**Rattus norvegicus Esyt2, Extended synaptotagmin-2**

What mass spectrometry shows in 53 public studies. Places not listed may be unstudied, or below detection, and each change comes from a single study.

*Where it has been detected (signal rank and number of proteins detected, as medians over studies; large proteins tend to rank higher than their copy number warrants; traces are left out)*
cultured neuronal cells: no. 310 of 6300 (1 study)
cardiomyocyte-neuron co-culture: no. 340 of 2500 (1 study)
biotube graft: no. 300 of 1600 (1 study)
NR8383 cells: no. 880 of 6000 (1 study)
neurointermediate lobe of pituitary: no. 970 of 7400 (2 studies, 840 to 1100)
bone marrow mesenchymal stromal cells: no. 1000 of 7300 (1 study)
R28 cells: no. 910 of 4200 (1 study)
cardiac fibroblasts: no. 850 of 2800 (1 study)
blood: no. 640 of 1400 (1 study)
astrocytes: no. 1100 of 3700 (1 study)
glomerulus: no. 1500 of 6200 (1 study)
PC12 cells: no. 1100 of 3600 (1 study)
spinal cord: no. 1600 of 6700 (2 studies, 1300 to 2000)
prostate: no. 1300 of 3900 (1 study)
cardiomyocytes: no. 1400 of 4200 (2 studies, 970 to 1800)
lung: no. 1900 of 7600 (2 studies, 1700 to 2000)
left atrium: no. 1700 of 5600 (1 study)
right atrium: no. 1700 of 5700 (1 study)
thymus: no. 1400 of 3800 (1 study)
INS-1E cells: no. 2400 of 10000 (1 study)
left ventricle: no. 1800 of 5400 (1 study)
right ventricle: no. 2000 of 5300 (1 study)
trigeminal ganglion: no. 1900 of 4800 (1 study)
INS-1 cells: no. 2000 of 5000 (1 study)
Sertoli cells: no. 1900 of 4400 (1 study)
submandibular gland: no. 2000 of 4700 (1 study)
atrial cardiomyocytes: no. 1900 of 4400 (1 study)
heart left ventricle: no. 1700 of 3300 (2 studies, 1500 to 1900)
hippocampus: no. 2600 of 6800 (4 studies, 1800 to 3500)
kidney: no. 2900 of 7300 (3 studies, 2200 to 3000)
kidney tubules: no. 2700 of 5900 (1 study)
brain: no. 2700 of 6100 (2 studies, 2000 to 3400)
liver: no. 2200 of 4100 (5 studies, 1400 to 2900)
frontal cortex: no. 2900 of 6700 (1 study)
heart: no. 3100 of 6400 (3 studies, 2000 to 3100)
spermatids: no. 2500 of 4200 (1 study)
primitive heart tube: no. 3300 of 7100 (1 study)
heart primordium: no. 3400 of 7200 (1 study)
cerebellum molecular layer: no. 2900 of 5100 (1 study)
spermatocytes: no. 2700 of 4300 (1 study)
cerebellar white matter: no. 2900 of 4900 (1 study)
nucleus accumbens: no. 3200 of 5900 (2 studies, 2500 to 4000)
medial prefrontal cortex: no. 2900 of 4500 (1 study)
testis: no. 3200 of 5600 (1 study)
medial amygdala: no. 3000 of 4500 (1 study)

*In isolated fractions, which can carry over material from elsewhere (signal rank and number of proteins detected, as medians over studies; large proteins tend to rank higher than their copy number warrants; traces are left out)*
L6 myoblasts, membranes: no. 150 of 6200 (1 study)
cardiomyocytes, membranes and myofilaments: no. 310 of 1500 (1 study)
INS-1E cells, membranes: no. 1100 of 9300 (1 study)
liver, microsomes: no. 840 of 5400 (1 study)

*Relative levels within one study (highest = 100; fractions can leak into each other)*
fractions of INS-1E cells: membranes 100, whole 37, nucleus 26, cytoplasm 2

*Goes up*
Tbx18 transduction vs GFP transduction, in neonatal rat ventricular myocytes in culture: 1.6× (n=5)

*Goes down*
7-day myotubes vs undifferentiated myoblasts, in membrane-enriched fraction of rat L6 myoblast cell line differentiated into myotubes: 1.5× (n=3)

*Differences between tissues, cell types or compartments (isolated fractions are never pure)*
cytoplasm vs total lysate, in Rattus norvegicus INS-1E cells: 30× lower (n=3)
membrane fraction vs total lysate, in Rattus norvegicus INS-1E cells: 2.2× higher (n=3)
nucleus vs total lysate, in Rattus norvegicus INS-1E cells: 1.5× lower (n=3)
tubules vs glomeruli, after ex vivo perifusion, in Rattus norvegicus: 3× lower (n=3)
lung vs kidney, in Rattus norvegicus: 1.7× higher (n=4)
leg muscle vs kidney, in Rattus norvegicus: 1.6× higher (n=4)

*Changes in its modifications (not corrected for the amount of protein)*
S662 phosphorylation (D3ZJ32): aripiprazole vs untreated, in differentiated rat L6 myotubes: 3.2× higher (n=4)
S663 phosphorylation (D3ZJ32): hyperosmotic stress vs untreated, in differentiated rat L6 myotubes: 4.8× lower (n=3)